**NADH dehydrogenase [ubiquinone] 1 alpha subcomplex assembly factor 4 (Ndufaf4), Rattus norvegicus**

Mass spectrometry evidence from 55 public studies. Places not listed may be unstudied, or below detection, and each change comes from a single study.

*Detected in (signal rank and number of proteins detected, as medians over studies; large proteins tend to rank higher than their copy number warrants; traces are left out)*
- left ventricle: rank 850 of 5400 (1 study)
- kidney tubules: rank 990 of 5900 (1 study)
- right ventricle: rank 970 of 5300 (1 study)
- heart: rank 870 of 4000 (11 studies, middle half 810 to 1100)
- atrial cardiomyocytes: rank 940 of 4400 (1 study)
- glomerulus: rank 1200 of 6200 (1 study)
- lateral septum: rank 1200 of 3800 (1 study)
- right atrium: rank 1500 of 5700 (1 study)
- left atrium: rank 1500 of 5600 (1 study)
- heart left ventricle: rank 1200 of 3300 (4 studies, 560 to 1500)
- INS-1E cells: rank 2300 of 10000 (1 study)
- kidney: rank 1600 of 5100 (5 studies, 1400 to 3400)
- INS-1 832/13 cells: rank 1400 of 3200 (1 study)
- primitive heart tube: rank 2100 of 7100 (1 study)
- heart ventricle: rank 1200 of 2100 (1 study)
- R28 cells: rank 1700 of 4200 (1 study)
- RCS cells: rank 1600 of 3400 (1 study)
- medial prefrontal cortex: rank 1900 of 4500 (1 study)
- heart primordium: rank 2500 of 7200 (1 study)
- spinal cord: rank 2400 of 6200 (3 studies, 380 to 4100)
- cardiomyocytes: rank 1900 of 4000 (3 studies, 1300 to 3500)
- cerebral cortex: rank 2000 of 3900 (1 study)
- brain: rank 1900 of 3400 (4 studies, 1800 to 2200)
- frontal cortex: rank 2600 of 5800 (2 studies, 2200 to 2900)
- cultured neuronal cells: rank 2800 of 6300 (1 study)
- submandibular gland: rank 2500 of 4700 (1 study)
- cerebellar white matter: rank 2600 of 4900 (1 study)
- hippocampus: rank 2800 of 5600 (5 studies, 1100 to 3300)
- cerebellum molecular layer: rank 2700 of 5100 (1 study)
- liver: rank 2300 of 3500 (5 studies, 1800 to 2700)
- bone marrow mesenchymal stromal cells: rank 3800 of 7300 (1 study)
- INS-1 cells: rank 3500 of 5000 (1 study)
- neurointermediate lobe of pituitary: rank 4700 of 7300 (2 studies)

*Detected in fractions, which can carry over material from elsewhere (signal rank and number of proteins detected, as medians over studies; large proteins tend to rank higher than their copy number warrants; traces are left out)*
- right ventricle, mitochondria: rank 530 of 2500 (1 study)
- INS-1E cells, membranes: rank 1300 of 9300 (1 study)
- INS-1E cells, nucleus: rank 2100 of 9300 (1 study)

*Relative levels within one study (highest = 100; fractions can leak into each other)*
- left ventricle 100, right ventricle 74, left atrium 40, right atrium 39

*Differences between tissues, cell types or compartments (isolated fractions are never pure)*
- membrane fraction vs total lysate, in Rattus norvegicus INS-1E cells: 1.6x higher (n=3)
- kidney vs lung, in Rattus norvegicus: 4.5x higher (n=8, technical repeats)
- left atrium vs left ventricle, in heart tissue of rats: 2.5x lower (n=3)
- right atrium vs right ventricle, in heart tissue of rats: 1.9x lower (n=3)